**ZMO0918 (Catalase), Zymomonas mobilis**

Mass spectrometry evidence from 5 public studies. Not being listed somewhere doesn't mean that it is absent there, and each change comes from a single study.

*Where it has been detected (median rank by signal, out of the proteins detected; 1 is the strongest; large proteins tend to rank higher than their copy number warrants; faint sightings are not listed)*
- cultured cells: #340 of 1500 (5 studies, 280 to 750)

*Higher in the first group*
- oxygen exposure for 15 min vs anaerobic time zero, in Zymomonas mobilis ZM4 cultures in minimal glucose medium: 1.6x (n=3)
- cellobiose-adapted growth vs glucose growth, in cell pellets of Zymomonas mobilis ZM4 expressing Caulobacter crescentus glycosyl hydrolase GH3: 6.8x (n=3)
- sucrose-adapted growth vs glucose growth, in cell pellets of Zymomonas mobilis ZM4 expressing Caulobacter crescentus glycosyl hydrolase GH3: 2.6x (n=3)
- cellobiose-adapted growth vs glucose growth, in extracellular fraction (culture supernatant) of Zymomonas mobilis ZM4 expressing Caulobacter crescentus glycosyl hydrolase GH3: 6.6x (n=3)
- aerobic vs anaerobic growth, rich medium, growth phase, in Zymomonas mobilis ZM4 cells grown in rich medium with glucose: 3x (n=3)
- aerobic vs anaerobic growth, rich medium, stationary phase, in Zymomonas mobilis ZM4 cells grown in rich medium with glucose: 1.9x (n=3)
- 6 h vs first sample during ammonium-limited shift to N2 fixation, in anaerobic minimal-medium cultures of Zymomonas mobilis ZM4 grown on glucose: 4.3x (n=3)
- 0.3 M ethanol vs untreated minimal medium, in Zymomonas mobilis ZM4 cultures grown anaerobically: 1.6x (n=3)
- 0.6 M ethanol vs untreated minimal medium, in Zymomonas mobilis ZM4 cultures grown anaerobically: 1.5x (n=3)
- 0.15 M isobutanol vs untreated minimal medium, in Zymomonas mobilis ZM4 cultures grown anaerobically: 1.6x (n=4)

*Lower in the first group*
- 25% hydrolysate vs minimal medium, in Zymomonas mobilis ZM4 cultures grown anaerobically: 2.4x (n=3)
- 50% hydrolysate vs minimal medium, in Zymomonas mobilis ZM4 cultures grown anaerobically: 3.6x (n=3)
- 100% hydrolysate vs minimal medium, in Zymomonas mobilis ZM4 cultures grown anaerobically: 1.6x (n=3)